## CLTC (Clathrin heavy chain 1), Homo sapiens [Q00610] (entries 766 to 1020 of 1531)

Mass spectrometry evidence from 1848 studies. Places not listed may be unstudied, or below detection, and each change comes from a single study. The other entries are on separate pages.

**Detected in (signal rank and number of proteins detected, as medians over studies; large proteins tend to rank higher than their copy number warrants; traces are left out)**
• cortex-derived Silk-Ovarioids | rank 90 of 580 (1 study)
• sural nerve | rank 110 of 920 (1 study)
• HEK293A cells | rank 250 of 4400 (1 study)
• HMEC-1 cells | rank 220 of 3300 (1 study)
• pancreatic stroma | rank 170 of 2000 (1 study)
• lymph node perfusate | rank 140 of 1500 (1 study)
• iPSC-derived midbrain progenitor cells | rank 310 of 6700 (1 study)
• ocular surface | rank 150 of 1600 (1 study)
• brain capillary | rank 75 of 390 (1 study)
• HGEK-16 gingival keratinocytes (Homo sapiens with Aggregatibacter actinomycetemcomitans) | rank 220 of 3300 (1 study)
• 143B cells | rank 260 of 4500 (1 study)
• imBMEP-A cells | rank 230 of 3500 (1 study)
• intrahepatic cholangiocarcinoma cell lines | rank 200 of 2700 (1 study)
• hematopoietic stem cells | rank 230 of 3500 (1 study)
• BeWo b30 cells | rank 240 of 4000 (1 study)
• cervix | rank 83 of 460 (1 study)
• SK-N-BE(2)-C cells | rank 270 of 4700 (1 study)
• skeletal muscle organoids | rank 120 of 920 (1 study)
• HT-1080 cells | rank 280 of 5000 (5 studies, 50 to 300)
• iPSC-derived skeletal muscle cells | rank 140 of 1200 (1 study)
• thrombus | rank 170 of 1800 (2 studies, 61 to 270)
• lung fibroblasts on scaffold | rank 79 of 390 (1 study)
• inner limiting membrane | rank 100 of 670 (1 study)
• jejunal mucosa | rank 330 of 6400 (1 study)
• B cells | rank 220 of 2900 (3 studies, 150 to 880)
• SK-BR-3 cells | rank 310 of 5600 (3 studies, 54 to 1100)
• OMM2.5 cells | rank 240 of 3400 (1 study)
• heart left ventricle | rank 230 of 3100 (5 studies, 210 to 720)
• bile duct | rank 220 of 2800 (2 studies, 110 to 330)
• striatum | rank 120 of 840 (1 study)
• leukocytes | rank 130 of 880 (1 study)
• jaw bone | rank 58 of 190 (1 study)
• AML cells | rank 320 of 5800 (4 studies, 21 to 550)
• esophageal epithelium | rank 220 of 2500 (1 study)
• olfactory mucosa | rank 250 of 3300 (1 study)
• cardiac fibroblasts | rank 250 of 3200 (2 studies, 32 to 460)
• HEL cells | rank 330 of 5500 (1 study)
• blood | rank 200 of 2000 (2 studies, 88 to 310)
• tonsil | rank 270 of 3600 (2 studies, 200 to 340)
• cardiac organoids | rank 320 of 5000 (2 studies, 300 to 330)
• tumor-associated macrophages | rank 310 of 4700 (2 studies, 26 to 590)
• OCI cells | rank 240 of 2900 (1 study)
• ovary | rank 270 of 3600 (2 studies, 200 to 340)
• iPSC-derived dopaminergic neurons | rank 430 of 8800 (1 study)
• iPSC-derived neural stem cells (Homo sapiens with Dengue virus) | rank 180 of 1500 (1 study)
• gingival crevicular fluid (Homo sapiens with microbial community) | rank 230 of 2500 (1 study)
• PEO1 cells | rank 370 of 6300 (1 study)
• SUP-T1 cells | rank 240 of 2700 (2 studies, 57 to 430)
• sperm | rank 240 of 2600 (9 studies, middle half 160 to 470)
• MUTZ-3 cells | rank 310 of 4200 (1 study)
• thyroid | rank 210 of 1900 (3 studies, 140 to 340)
• frontal lobe | rank 260 of 3000 (1 study)
• muscle-tendon tissue | rank 260 of 3000 (1 study)
• left ventricle | rank 340 of 5000 (5 studies, 180 to 810)
• gingival epithelial cells | rank 160 of 1100 (1 study)
• hepatocyte spheroids | rank 280 of 3200 (3 studies, 170 to 400)
• skull | rank 320 of 4200 (2 studies, 260 to 370)
• HCC1937 cells | rank 310 of 4100 (1 study)
• EBC-1 cells | rank 350 of 5000 (2 studies, 200 to 510)
• dental pulp | rank 150 of 870 (1 study)
• dermis | rank 220 of 1800 (2 studies, 160 to 280)
• telencephalic organoids | rank 410 of 5900 (1 study)
• CuFi-5 cells | rank 320 of 3700 (1 study)
• neuroblastoma cells | rank 210 of 1600 (3 studies, 25 to 230)
• gingiva | rank 200 of 1400 (1 study)
• HEK293T cells (Homo sapiens with Human immunodeficiency virus 1) | rank 150 of 800 (1 study)
• hTERT-BJ-5ta fibroblasts | rank 260 of 2300 (1 study)
• vertebra bone marrow | rank 410 of 5400 (1 study)
• iPSC-derived midbrain dopaminergic neurons | rank 460 of 6800 (2 studies, 110 to 810)
• AMO-1 cells | rank 350 of 3900 (2 studies, 180 to 520)
• ventricular zone | rank 290 of 2600 (1 study)
• iPSC-derived neural stem cells | rank 220 of 1500 (1 study)
• SEM cells | rank 520 of 8100 (1 study)
• femoral artery | rank 350 of 3600 (1 study)
• olfactory neuroepithelial cells | rank 310 of 2900 (1 study)
• leukemic stem/progenitor cells | rank 520 of 7800 (1 study)
• spleen | rank 330 of 3200 (1 study)
• seminal vesicle | rank 250 of 1800 (1 study)
• dorsal subventricular zone | rank 170 of 770 (1 study)
• neurons | rank 450 of 5800 (1 study)
• saliva (microbial community with Homo sapiens) | rank 200 of 1100 (1 study)
• embryo | rank 210 of 1200 (1 study)
• stem cell-derived islets | rank 420 of 4700 (1 study)
• kidney organoids | rank 380 of 3800 (2 studies, 240 to 520)
• trigeminal ganglion | rank 290 of 2300 (1 study)
• lung airway cells | rank 240 of 1500 (1 study)
• anus | rank 310 of 2600 (1 study)
• skin dermal-epidermal junction | rank 190 of 920 (1 study)
• aortic valve | rank 390 of 3800 (1 study)
• mural thrombus | rank 260 of 1700 (1 study)
• double-positive cells | rank 480 of 5800 (1 study)
• HEK293T cells (Homo sapiens with Human immunodeficiency virus 2) | rank 190 of 820 (1 study)
• IMR-32 cells | rank 370 of 3200 (1 study)
• appendix | rank 300 of 2000 (1 study)
• Huh7 cells (Homo sapiens with Dengue virus) | rank 290 of 1800 (1 study)
• mobilized peripheral blood CD34+ cells | rank 610 of 8300 (1 study)
• nasopharyngeal swab (Homo sapiens with Severe acute respiratory syndrome coronavirus 2) | rank 68 of 100 (1 study)
• mitral valve | rank 290 of 1900 (2 studies, 56 to 530)
• VL-17A cells | rank 530 of 6100 (1 study)
• iPSC-derived neural stem cells (Homo sapiens with Zika virus) | rank 260 of 1500 (1 study)
• primary hepatocytes | rank 480 of 4900 (3 studies, 390 to 640)
• maternal-fetal contact region | rank 240 of 1200 (1 study)
• articular cartilage | rank 440 of 3800 (2 studies, 300 to 580)
• intracellular in epithelial cells (Pseudomonas aeruginosa with Homo sapiens) | rank 460 of 4200 (1 study)
• lateral ganglionic eminence | rank 200 of 770 (1 study)
• interventricular septum | rank 530 of 5400 (1 study)
• cerebral arteries | rank 150 of 430 (1 study)
• arterial media | rank 190 of 670 (1 study)
• right atrial appendage | rank 450 of 3900 (1 study)
• pancreatic stellate cells | rank 370 of 2600 (2 studies, 22 to 720)
• PANC-1 and stellate cell co-culture | rank 340 of 2200 (1 study)
• lens | rank 220 of 880 (2 studies, 200 to 240)
• vertebral bone | rank 140 of 360 (1 study)
• red blood cells | rank 170 of 490 (9 studies, middle half 100 to 200)
• SCC-25 cells | rank 440 of 3300 (1 study)
• myocardium | rank 420 of 2800 (1 study)
• Huh7 cells (Homo sapiens with Zika virus) | rank 340 of 1800 (1 study)
• tumor interstitial fluid | rank 300 of 1400 (2 studies, 200 to 400)
• duodenum | rank 310 of 1300 (2 studies, 300 to 330)
• bronchoalveolar lavage fluid | rank 390 of 1900 (4 studies, 190 to 710)
• medial ganglionic eminence | rank 240 of 760 (1 study)
• abdominal aorta | rank 220 of 600 (1 study)
• drain fluid | rank 340 of 1500 (1 study)
• wound fluid | rank 250 of 750 (1 study)
• sonicate fluid | rank 390 of 1900 (2 studies, 96 to 690)
• HSC-6 cells | rank 520 of 3200 (1 study)
• RT-112 cells | rank 460 of 2600 (2 studies, 12 to 920)
• HepaRG cells | rank 430 of 2200 (3 studies, 79 to 510)
• peritoneum | rank 170 of 320 (1 study)
• tear fluid | rank 480 of 2700 (6 studies, 77 to 1700)
• feces | rank 230 of 610 (1 study)
• intestine | rank 460 of 2400 (2 studies, 130 to 800)
• neural retina | rank 270 of 810 (1 study)
• vertebral bone marrow | rank 260 of 760 (1 study)
• Huh7 cells (Homo sapiens with Poliovirus) | rank 410 of 1800 (1 study)
• sputum | rank 300 of 960 (5 studies, 170 to 510)
• nasal secretions | rank 370 of 1400 (1 study)
• left ventricle myocardium | rank 520 of 2700 (2 studies, 460 to 590)
• heart | rank 530 of 2800 (5 studies, 210 to 940)
• urine | rank 450 of 2000 (3 studies, 290 to 790)
• endometrial organoids | rank 340 of 1100 (1 study)
• surgical drain fluid | rank 430 of 1700 (1 study)
• bile | rank 480 of 2000 (2 studies, 410 to 540)
• hair shaft | rank 220 of 440 (2 studies, 220 to 230)
• infected red blood cells (Plasmodium falciparum with Homo sapiens) | rank 470 of 1900 (1 study)
• dermal interstitial fluid | rank 390 of 1300 (1 study)
• stratum corneum | rank 720 of 3500 (1 study)
• rectal cancer | rank 790 of 4000 (1 study)
• semen | rank 470 of 1300 (2 studies, 460 to 480)
• melanoma tumor | rank 690 of 2700 (1 study)
• follicular fluid | rank 430 of 980 (1 study)
• tear fluid and conjunctival cells | rank 450 of 1100 (1 study)
• saliva | rank 350 of 650 (4 studies, 180 to 360)
• right ventricle myocardium | rank 700 of 2600 (1 study)
• skeletal muscle | rank 640 of 2100 (17 studies, middle half 480 to 960)
• skeletal muscle fibers | rank 680 of 2300 (6 studies, 630 to 1100)
• OE19 cells | rank 840 of 3200 (1 study)
• seminal plasma | rank 420 of 780 (1 study)
• sweat | rank 460 of 920 (2 studies, 450 to 460)
• outer annulus fibrosus | rank 630 of 1500 (1 study)
• amniotic fluid cells | rank 680 of 1800 (3 studies, 230 to 960)
• HCT-15 cells | rank 1300 of 5900 (2 studies, 220 to 2300)
• Huh-7 Lunet cells | rank 880 of 2700 (1 study)
• soleus muscle | rank 1300 of 4700 (2 studies, 870 to 1700)
• blood plasma | rank 640 of 1100 (2 studies, 540 to 730)
• type 2 skeletal muscle fibers | rank 860 of 1900 (1 study)
• type 1 skeletal muscle fibers | rank 880 of 1900 (1 study)
• cerebrospinal fluid | rank 710 of 1000 (1 study)
• prostate tumor orthograft (Homo sapiens with Mus musculus) | rank 1300 of 3000 (1 study)
• mammary xenograft tumor (Homo sapiens with Mus musculus) | rank 5200 of 8100 (1 study)

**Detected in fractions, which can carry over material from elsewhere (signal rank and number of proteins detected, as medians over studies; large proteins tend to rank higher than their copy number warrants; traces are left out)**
• angular gyrus, Sarkosyl-soluble fraction | rank 1 of 4000 (1 study)
• white matter, extracellular vesicles | rank 1 of 3500 (1 study)
• K562 cells, lysosomes | rank 3 of 3700 (1 study)
• SupT1 cells, virions (Homo sapiens with Human immunodeficiency virus 1) | rank 1 of 370 (1 study)
• prefrontal cortex, small extracellular vesicles | rank 2 of 510 (1 study)
• MIHA cells, extracellular vesicles | rank 4 of 1800 (1 study)
• HEK293T cells, FUS droplets | rank 5 of 2400 (1 study)
• SW1353 cells, ribosomes | rank 2 of 360 (1 study)
• iPSC-derived cortical neurons, insoluble fraction | rank 6 of 3200 (1 study)
• LAPC-4 cells, extracellular vesicles | rank 8 of 5600 (1 study)
• frontal cortex, high-speed pellet | rank 4 of 1100 (1 study)
• cerebral cortex, synaptoneurosomes | rank 9 of 5400 (1 study)
• K562 cells, extracellular vesicles | rank 6 of 1700 (2 studies, 5 to 7)
• HIPEC cells, extracellular vesicles | rank 7 of 2200 (1 study)
• MOLM-13 cells, mitochondria | rank 7 of 2100 (1 study)
• fetal cortex cerebroids, insoluble extracellular matrix fraction | rank 8 of 2500 (1 study)
• brain microvascular endothelial cells, extracellular vesicles (Homo sapiens with Escherichia coli) | rank 6 of 1200 (1 study)
• SK-MEL-147 cells, extracellular vesicles | rank 4 of 500 (1 study)
• HIPEC cells, extracellular vesicles (Homo sapiens with Human betaherpesvirus 5) | rank 9 of 2300 (1 study)
• primary NK cells, extracellular vesicles | rank 8 of 1700 (1 study)
• LoVo cells, extracellular vesicles | rank 11 of 2000 (1 study)
• retinal pigment epithelium, mitochondria-enriched fraction | rank 16 of 4100 (1 study)
• RT4 cells, amyloid fraction | rank 9 of 1300 (1 study)
• appendix, lysosome-enriched fraction | rank 12 of 2100 (1 study)
• MHCC97L cells, extracellular vesicles | rank 10 of 1500 (1 study)
• substantia nigra pars compacta, neuromelanin granules | rank 9 of 1200 (1 study)
• HEK293T cells, extracellular vesicles | rank 13 of 2300 (4 studies, 11 to 15)
• MCF7 cells, extracellular vesicles | rank 12 of 2000 (5 studies, 9 to 39)
• COLO 205 cells, extracellular vesicles | rank 13 of 2100 (1 study)
• MDA-MB-231 cells, cell surface | rank 6 of 450 (1 study)
• K562 cells, lysosomal insoluble fraction | rank 17 of 3600 (1 study)
• gastric mucus, mucus | rank 9 of 970 (1 study)
• endometrial tumor, extracellular vesicles | rank 9 of 900 (1 study)
• 16HBE14o- cells, extracellular vesicles | rank 9 of 830 (1 study)
• metastatic melanoma tissue, extracellular vesicles | rank 26 of 6000 (1 study)
• lung cancer cell lines, culture medium | rank 22 of 4100 (1 study)
• HepG2 cells, mitochondria | rank 15 of 1700 (1 study)
• MDA-MB-231 cells, sheddome supernatant | rank 17 of 2100 (1 study)
• Caco-2 cells, extracellular vesicles | rank 16 of 1700 (1 study)
• cerebral cortex, microvessels | rank 31 of 6100 (1 study)
• prefrontal cortex, large extracellular vesicles | rank 13 of 1100 (1 study)
• spinal cord, synaptoneurosomes | rank 30 of 5500 (1 study)
• angular gyrus, sarkosyl-insoluble fraction | rank 35 of 7500 (1 study)
• pancreatic cancer cell lines, culture medium | rank 26 of 4100 (1 study)
• glomerulus, cellular fraction | rank 20 of 2300 (1 study)
• NCI-H358 cells in decellularized lung scaffold, extracellular matrix extract (Homo sapiens with Rattus norvegicus) | rank 23 of 3000 (1 study)
• A3.01 cells, extracellular vesicles | rank 12 of 770 (1 study)
• colorectal cancer cell lines, culture medium | rank 28 of 4100 (1 study)
• trophectoderm stem cells, nanovesicles | rank 20 of 2100 (1 study)
• HPDE cells, culture medium | rank 20 of 2000 (1 study)
• PNT2 cells, membranes | rank 25 of 3000 (1 study)
• HCT116 cells, cytoplasm | rank 25 of 3000 (2 studies, 12 to 38)
• BJ fibroblasts, protein aggregates | rank 18 of 1500 (1 study)
• U2OS cells, microtubule-enriched residue | rank 25 of 2800 (1 study)
• virions (Human betaherpesvirus 5 with Homo sapiens) | rank 22 of 2300 (2 studies, 21 to 24)
• PC-3 cells, membranes | rank 32 of 4600 (1 study)
• HNSCC cell lines, culture medium | rank 26 of 3000 (1 study)
• MRC-5 cells, membranes | rank 20 of 1800 (2 studies, 14 to 27)
• SK-BR-3 cells, membranes | rank 24 of 2500 (1 study)
• Caco-2 cells, membranes | rank 25 of 2600 (1 study)
• K562 cells, NP-40-soluble fraction | rank 36 of 5400 (1 study)
• parietal cortex, extracellular matrix | rank 12 of 590 (1 study)
• DiFi cells, extracellular nanoparticles | rank 18 of 1300 (1 study)
• fibroblasts, cytosol | rank 39 of 6100 (1 study)
• fibroblasts, cytosol (Homo sapiens with Murine respirovirus) | rank 39 of 5900 (1 study)
• Ewing sarcoma xenograft tumors, plasma membrane (Homo sapiens with Mus musculus) | rank 22 of 1800 (1 study)
• HT-1197 cells, amyloid fraction | rank 22 of 1500 (1 study)
• fibroblasts, organelles (Homo sapiens with Murine respirovirus) | rank 47 of 6700 (1 study)
• frontal cortex, aggregate-depleted supernatant | rank 23 of 1500 (1 study)
• Huh7 cells, cytoplasm | rank 45 of 5700 (1 study)
• BxPC-3 cells, extracellular vesicles | rank 36 of 3600 (2 studies, 35 to 38)
• H1703 cells, culture medium | rank 20 of 1100 (1 study)
• breast adipose tissue, extracellular vesicles | rank 29 of 2300 (1 study)
• MOLM-14 cells, extracellular vesicles | rank 33 of 2800 (1 study)
• kidney organoids, cellular fraction | rank 40 of 4100 (1 study)
• keratinocytes, integrin adhesion complexes | rank 24 of 1500 (1 study)
• H522 cells, culture medium | rank 23 of 1300 (1 study)
• MHCCLM3 cells, extracellular vesicles | rank 25 of 1500 (1 study)
• HCT116 cells, membranes | rank 36 of 3100 (2 studies, 24 to 49)
• HL-60 cells, nucleus | rank 24 of 1300 (1 study)
• liver, microsomes | rank 41 of 3800 (1 study)
• H3255 cells, culture medium | rank 20 of 840 (1 study)
• MDA-MB-231 cells, exosomes | rank 16 of 530 (1 study)
• MT-2 cells, culture medium (Homo sapiens with human T-lymphotropic virus 1) | rank 20 of 830 (1 study)
• glioma cells, extracellular vesicles | rank 22 of 980 (1 study)